Title: Mus musculus Bcor BCL-6 corepressor [Q8CGN4]

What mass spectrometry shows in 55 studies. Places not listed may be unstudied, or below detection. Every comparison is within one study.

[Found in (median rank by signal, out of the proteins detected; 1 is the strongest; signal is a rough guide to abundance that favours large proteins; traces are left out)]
induced regulatory T cells [rank 630 of 3800 (1 study)]
Th17 cells [rank 1500 of 6000 (1 study)]
MIN6 cells [rank 2800 of 8300 (1 study)]
CD8+ T cells [rank 2900 of 6700 (6 studies, 900 to 4400)]
lymph node T cells [rank 3000 of 7000 (1 study)]
Th2 cells [rank 3400 of 7200 (2 studies, 3300 to 3500)]
B cells [rank 3400 of 7100 (2 studies, 2300 to 4600)]
Neuro-2a cells [rank 3600 of 7200 (2 studies, 2800 to 4400)]
activated CD4+ T cells [rank 2900 of 4600 (2 studies, 2700 to 3100)]
bone marrow inflammatory monocytes [rank 3500 of 6700 (1 study)]
AML cells [rank 3300 of 5600 (1 study)]
cortical GFP-negative cells [rank 3000 of 4700 (1 study)]
embryonic stem cells [rank 3800 of 7500 (2 studies, 2600 to 5000)]
blood progenitor cells [rank 4200 of 8300 (1 study)]
posterior presomitic mesoderm [rank 4200 of 7400 (1 study)]
CD4+ T cells [rank 4300 of 7200 (4 studies, 3700 to 5400)]
cytotoxic T cells [rank 4200 of 6800 (3 studies, 4200 to 4300)]
mast cells [rank 4200 of 6600 (1 study)]
MH22a cells [rank 4200 of 6300 (1 study)]
microglia [rank 4100 of 6000 (1 study)]
T cells [rank 4500 of 6800 (2 studies, 3800 to 5100)]
anterior presomitic mesoderm [rank 4800 of 7500 (1 study)]
B16-F10 cells [rank 4800 of 7400 (1 study)]
somites [rank 5200 of 7500 (1 study)]
lung [rank 6700 of 9700 (1 study)]

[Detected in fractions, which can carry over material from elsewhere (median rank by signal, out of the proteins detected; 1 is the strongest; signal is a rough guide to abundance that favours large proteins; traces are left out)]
embryonic stem cells, chromatin [rank 960 of 3500 (2 studies, 780 to 1100)]

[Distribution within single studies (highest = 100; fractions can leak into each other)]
fractions of neural stem cells: nucleus 100, whole 22, cytosol 10

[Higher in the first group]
activated vs naive, in primary B cells from mouse lymph nodes: 1.6-fold (n=3)
anti-CD40 + IL-4 (40 h) vs naive, in B cells purified from lymph nodes of adult C57BL/6 mice: 1.8-fold (n=3)
anti-IgM (40 h) vs naive, in B cells purified from lymph nodes of adult C57BL/6 mice: 2-fold (n=3)
anti-IgM + anti-CD40 (40 h) vs naive, in B cells purified from lymph nodes of adult C57BL/6 mice: 2.5-fold (n=3)
anti-IgM + anti-CD40 + IL-4 (40 h) vs naive, in B cells purified from lymph nodes of adult C57BL/6 mice: 2.7-fold (n=3)
anti-IgM + IL-4 (40 h) vs naive, in B cells purified from lymph nodes of adult C57BL/6 mice: 3.1-fold (n=3)
CD3/CD28 stimulation for 48 h vs not stimulated, Foxk1 knockout, in CD8+ T cells from wild-type mice: 2.1-fold (n=4)
wild-type C. rodentium-attached cells (6 dpi) vs uninfected, in EpCAM+ colonic epithelial cells sorted from distal colon of C57BL/6 mice: 1.5-fold (n=3)
CRM12 C. rodentium-attached cells (6 dpi) vs uninfected, in EpCAM+ colonic epithelial cells sorted from distal colon of C57BL/6 mice: 1.4-fold (n=3)
CYLD-deficient vs wild-type, day 4 of reprogramming, in mouse embryonic fibroblasts and early iPSC colonies during reprogramming with Yamanaka factors: 2.5-fold (n=3)
day 3 vs day 0 of reprogramming, wild-type, in mouse embryonic fibroblasts and early iPSC colonies during reprogramming with Yamanaka factors: 1.8-fold (n=3)
24 h of epiblast-like cell induction vs untreated, in mouse embryonic stem cells (E14TG2a) differentiated towards epiblast-like cells: 2-fold (n=4)
wild-type Citrobacter rodentium infection vs uninfected, in intestinal epithelial cells isolated from the colon of mice: 1.6-fold (n=2)
Foxn1 overexpression vs GFP control, both in normoxia, in cultured mouse keratinocytes co-cultured with dermal fibroblasts: 3.3-fold
Foxn1 overexpression vs GFP control, both in hypoxia, in cultured mouse keratinocytes co-cultured with dermal fibroblasts: 4.6-fold

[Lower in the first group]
TLR9 ligand added vs none, in Rock1 knockout B cells stimulated with anti-IgM and anti-CD40, in splenic CD23+ B cells from mice, purified and stimulated in vitro: 1.3-fold (n=4)
Compound 27 Elovl1 inhibitor (7 days) vs vehicle, in membrane fraction of bone marrow cells from INR leukemic mice co-cultured with bone marrow endothelial cells: 3.5-fold (n=3)
DSS colitis day 80 vs healthy, in decellularized extracellular matrix of colon from mice: 2.4-fold (n=5)
cycloheximide vs none, during 4.5 h anti-CD3 restimulation, wild type, in in vitro activated cytotoxic T lymphocytes from mouse, maintained in IL-2: 1.5-fold (n=4)
200 nM halofuginone (5 h) vs untreated, in eIF2α S/S cells, in mouse embryonic fibroblasts with wild-type eIF2α (S/S): 1.4-fold (n=2)
200 nM halofuginone (5 h) vs untreated, in eIF2α A/A cells, in mouse embryonic fibroblasts with non-phosphorylatable eIF2α (S51A, A/A): 1.6-fold (n=2)

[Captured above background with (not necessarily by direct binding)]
CBX7 reader-BASU pull-down vs nuclear BASU alone, in streptavidin pull-downs of nuclear lysates from mouse embryonic stem cells expressing BASU-tagged constructs: 5.7-fold (n=4)
CBX7-TAF3 dual reader-BASU pull-down vs nuclear BASU alone, in streptavidin pull-downs of nuclear lysates from mouse embryonic stem cells expressing BASU-tagged constructs: 9.4-fold (n=4)
TAF3 reader-BASU pull-down vs nuclear BASU alone, in streptavidin pull-downs of nuclear lysates from mouse embryonic stem cells expressing BASU-tagged constructs: 17-fold (n=4)
BirA*-LSD1 pull-down vs BirA*-NLS, before retinoic acid, in streptavidin pull-downs from mouse embryonic stem cells stably expressing BirA* fusion proteins: 6-fold (n=4)
BirA*-LSD1 pull-down vs BirA*-NLS, retinoic acid for 24 h, in streptavidin pull-downs from mouse embryonic stem cells stably expressing BirA* fusion proteins: 2.9-fold (n=4)
BirA*-LSD1 pull-down vs BirA*-NLS, retinoic acid for 66 h, in streptavidin pull-downs from mouse embryonic stem cells stably expressing BirA* fusion proteins: 5.7-fold (n=4)

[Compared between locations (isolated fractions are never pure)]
nucleus vs whole cell input, in mouse neural stem cells: 4.6-fold higher (n=4)
nucleus vs cytosol, in mouse neural stem cells: 8.4-fold higher (n=4)
exosomes vs parental cell lysate, in Mus musculus T-cell blasts: 5.5-fold higher (n=3)

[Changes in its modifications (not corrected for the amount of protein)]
S423 phosphorylation (Q8CGN4): 450 mOsm/l medium vs 350 mOsm/l control, both at 37 °C, in quiescent primary lung fibroblasts from mice, grown to confluence in culture: 1.3-fold higher (n=2)